**Staphylococcus aureus SAOUHSC_01717, U32 family peptidase [Q2FXW4]**

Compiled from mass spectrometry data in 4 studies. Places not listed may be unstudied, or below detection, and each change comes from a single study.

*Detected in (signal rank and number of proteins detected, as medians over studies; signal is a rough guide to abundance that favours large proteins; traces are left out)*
• cultured cells; rank 720 of 1600 (4 studies, 640 to 1200)

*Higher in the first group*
• ciprofloxacin-resistant Staphylococcus aureus (strain NCTC 8325 background) vs ciprofloxacin-sensitive Staphylococcus aureus (strain NCTC 8325 background) | ciprofloxacin-resistant vs ciprofloxacin-sensitive strain, both in TSB medium | 1.8× (n=3)

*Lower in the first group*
• ciprofloxacin-resistant Staphylococcus aureus (strain NCTC 8325 background) | A549 cell infection environment vs TSB medium | 2.1× (n=3)